Mus musculus Scg2 Secretogranin-2

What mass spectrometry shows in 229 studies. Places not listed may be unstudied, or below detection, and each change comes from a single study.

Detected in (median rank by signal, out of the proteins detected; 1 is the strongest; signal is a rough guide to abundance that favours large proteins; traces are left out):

  pancreatic islets [no. 10 of 4100 (8 studies, middle half 6 to 23)]
  pancreatic beta cells [no. 12 of 2700 (2 studies, 5 to 18)]
  MIN6 cells [no. 72 of 5600 (2 studies, 58 to 86)]
  cerebrospinal fluid [no. 34 of 900 (8 studies, middle half 28 to 44)]
  suprachiasmatic nucleus [no. 56 of 1500 (1 study)]
  hypothalamus [no. 230 of 3600 (10 studies, middle half 160 to 310)]
  somatosensory cortex [no. 85 of 250 (1 study)]
  ventral tegmental area [no. 400 of 3200 (1 study)]
  Neuro-2a cells [no. 600 of 6900 (3 studies, 460 to 1700)]
  olfactory bulb [no. 520 of 3600 (3 studies, 470 to 670)]
  dentate gyrus [no. 530 of 3800 (2 studies, 240 to 820)]
  brain interstitial fluid [no. 200 of 510 (1 study)]
  thalamus [no. 630 of 5200 (2 studies, 410 to 860)]
  medial forebrain bundle [no. 350 of 1500 (1 study)]
  ventral mesencephalon [no. 360 of 1500 (1 study)]
  spinal cord [no. 640 of 3300 (5 studies, 410 to 2600)]
  midbrain [no. 840 of 5100 (1 study)]
  circle of Willis [no. 790 of 4000 (1 study)]
  intestine [no. 1100 of 7600 (3 studies, 1100 to 2300)]
  striatum [no. 1000 of 5700 (7 studies, 410 to 3400)]
  cultured hippocampal neurons [no. 920 of 4400 (1 study)]
  forebrain [no. 970 of 4700 (2 studies, 740 to 1200)]
  cortical neurons [no. 1200 of 6500 (4 studies, 140 to 2500)]
  large intestine [no. 1300 of 7300 (1 study)]
  nucleus accumbens [no. 620 of 1700 (4 studies, 350 to 730)]
  dentate gyrus granule cell layer [no. 930 of 3700 (1 study)]
  brain [no. 1100 of 4400 (43 studies, middle half 820 to 1400)]
  colon [no. 1300 of 6100 (6 studies, 630 to 2200)]
  pancreas [no. 1500 of 7000 (3 studies, 12 to 3700)]
  jejunum [no. 1500 of 6700 (2 studies, 1300 to 1700)]
  cerebral cortex [no. 1300 of 5000 (13 studies, middle half 1000 to 1900)]
  prefrontal cortex [no. 1400 of 5600 (4 studies, 610 to 2800)]
  hippocampus [no. 1300 of 4300 (40 studies, middle half 990 to 1700)]
  blood plasma [no. 780 of 1400 (2 studies, 250 to 1300)]
  hippocampal CA pyramidal cell layer [no. 1300 of 3800 (1 study)]
  cerebellum [no. 1600 of 5500 (9 studies, middle half 1300 to 2000)]
  small intestine [no. 1600 of 5200 (1 study)]
  brainstem [no. 1600 of 5000 (2 studies, 1300 to 1900)]
  astrocytes [no. 1800 of 6200 (1 study)]
  hippocampal neurons [no. 2000 of 7300 (2 studies, 1300 to 2700)]
  frontal cortex [no. 1800 of 5400 (2 studies, 990 to 2500)]
  stomach [no. 2100 of 7700 (3 studies, 1900 to 2700)]
  cortex [no. 1500 of 3400 (4 studies, 990 to 1900)]
  caudate putamen [no. 980 of 1500 (1 study)]
  Purkinje cells [no. 1300 of 2600 (1 study)]
  lung tumor [no. 1800 of 4400 (1 study)]
  corpus callosum [no. 1900 of 5100 (2 studies, 1900 to 2000)]
  retina [no. 1900 of 4400 (7 studies, 730 to 4000)]
  cecum [no. 1900 of 4200 (1 study)]
  dorsal root ganglion [no. 2600 of 7900 (3 studies, 920 to 3400)]
  cecal submucosal edema [no. 1400 of 2100 (1 study)]
  muscle [no. 1800 of 3500 (1 study)]
  sciatic nerve [no. 2700 of 6700 (4 studies, 740 to 3600)]
  mixed forebrain culture [no. 1900 of 3300 (1 study)]
  neural retina [no. 2800 of 6200 (2 studies, 2300 to 3200)]
  cortico-hippocampal neurons [no. 2200 of 3800 (1 study)]
  skeletal muscle [no. 3100 of 6500 (3 studies, 2300 to 5800)]
  pancreatic epithelial cells [no. 3100 of 5400 (1 study)]
  intestinal crypts [no. 2700 of 4100 (1 study)]
  brain endothelial cells [no. 3800 of 7200 (1 study)]
  primary neurons [no. 4300 of 9200 (1 study)]
  ileum [no. 3600 of 6100 (1 study)]
  proximal colon [no. 3700 of 5900 (1 study)]
  distal colon [no. 3700 of 6000 (1 study)]
  microglia [no. 4000 of 6100 (4 studies, 3400 to 4900)]
  spleen [no. 4800 of 8300 (1 study)]
  kidney [no. 4300 of 6600 (1 study)]

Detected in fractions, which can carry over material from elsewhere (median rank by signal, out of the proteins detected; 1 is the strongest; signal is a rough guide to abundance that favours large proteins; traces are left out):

  brain, peptide fraction (molecular weight cut-off filtrate) [no. 2 of 630 (1 study)]
  pancreatic islets, culture medium [no. 6 of 110 (1 study)]
  pancreatic islets, crinosomes [no. 6 of 40 (1 study)]
  pancreatic islets, dense core granules [no. 6 of 24 (1 study)]
  pancreas, peptide fraction (molecular weight cut-off filtrate) [no. 31 of 510 (1 study)]
  MIN6 cells, culture medium [no. 77 of 1100 (1 study)]
  inferior colliculus, synaptosome-enriched P2 fraction [no. 200 of 4700 (1 study)]
  MIN6 cells, extracellular vesicles [no. 160 of 1100 (1 study)]
  cortical neuron neurites, neurites [no. 470 of 4500 (1 study)]
  cerebral cortex, synaptoneurosomes [no. 650 of 8600 (1 study)]
  cerebellar neurons, axons [no. 320 of 1100 (1 study)]
  spinal cord, insoluble fraction [no. 650 of 3800 (1 study)]
  brain, mitochondria [no. 590 of 3100 (1 study)]
  hippocampus, synaptosomes [no. 710 of 4000 (2 studies, 520 to 890)]
  cortical neuron soma, soma [no. 880 of 5800 (1 study)]
  brain, synaptoneurosomes [no. 820 of 4300 (1 study)]
  brain, extracellular vesicles [no. 800 of 3700 (1 study)]

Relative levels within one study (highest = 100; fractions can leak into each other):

  brain 100, liver 15, kidney 15
  brain 100, large intestine 59, small intestine 36, stomach 21, down to subcutaneous white adipose tissue 6
  dorsal spinal cord 100, dorsal root ganglion 46, sciatic nerve 34
  tectum 100, striatum 90, septum 62, olfactory bulb 49, down to cerebellum 13

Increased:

  lysolecithin lesion at 7 dpi vs no injection — corpus callosum of mice — 1.6x (n=4)
  differentiated enterocyte-like state (Wnt inhibition with IWP-2) vs crypt-like state (Wnt stimulation with CHIR99021) — mini-gut organoids grown from mouse Lgr5+ intestinal stem cells in Matrigel — 1.7x (n=3)
  differentiated (Wnt inhibition, IWP-2) vs crypt-like (Wnt stimulation, CHIR99021) — mini-gut organoids grown in Matrigel from mouse Lgr5+ intestinal stem cells — 1.7x (n=3)
  Mfn2 knockout vs control, at 8 weeks — YFP-high sorted Purkinje neurons of mice — 3x (n=3)

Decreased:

  A30P alpha-synuclein transgenic vs wild type, at 18 months of age — cerebrospinal fluid of mice — 1.6x (n=6)
  18 months vs 3 months of age, A30P transgenic — cerebrospinal fluid of mice — 1.9x (n=6)
  DSS colitis day 10 vs healthy — decellularized extracellular matrix of colon from mice — 4.3x (n=5)
  DSS colitis day 38 vs healthy — decellularized extracellular matrix of colon from mice — 4.6x (n=5)
  DSS colitis day 80 vs healthy — decellularized extracellular matrix of colon from mice — 3.3x (n=5)
  heterozygous Chchd10 mutant knock-in vs wild type — heart tissue of mice — 2.2x (n=4)
  14-week-old vs 4-week-old females — sciatic nerve of C57BL/6J mice — 1.8x (n=3)
  spared nerve injury vs sham surgery, 14 days after — sciatic nerve of 4-week-old female mice — 2.5x (n=5)
  spared nerve injury vs sham surgery, 14 days after — sciatic nerve of 4-week-old male mice — 2.4x (n=6)

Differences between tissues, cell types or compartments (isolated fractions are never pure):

  MDVs vs parental mitochondria, PINK1 wild-type — Mus musculus brain — 4.6x higher (n=3)
  brain capillary fraction vs whole brain lysate — Mus musculus — 4.8x lower (n=4)
  isolated brain endothelial cells vs full brain tissue — Mus musculus — 32x lower (n=4)
  cerebellum vs frontal cortex — Mus musculus — 2x lower (n=8)
  dorsal spinal cord vs dorsal root ganglia — Mus musculus — 2.2x higher (n=6)
  cranial vs spinal motor neurons, both untreated at 0 h — Mus musculus — 3.6x higher (n=2)
  hippocampus vs cerebral cortex — Mus musculus — 1.6x higher (n=16)
  kidney vs brain — Mus musculus — 6.9x lower (n=2)
  liver vs brain — Mus musculus — 6.6x lower (n=2)
  endocrine-progenitor-enriched (Ngn3-Venus positive) vs non-EP cells — FACS-sorted embryonic (E15.5) pancreatic epithelial cells of Ngn3-Venus fusion reporter mice — 11x higher (n=4)
  epithelial cell-enriched fraction vs whole jejunum tissue — Mus musculus — 2.9x lower (n=9)

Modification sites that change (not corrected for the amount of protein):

  S533 phosphorylation (Q03517): pilocarpine-induced status epilepticus vs mock treatment, both 24 h after, diazepam given to both — hippocampus of adult male C57BL/6N mice — 1.9x higher (n=4)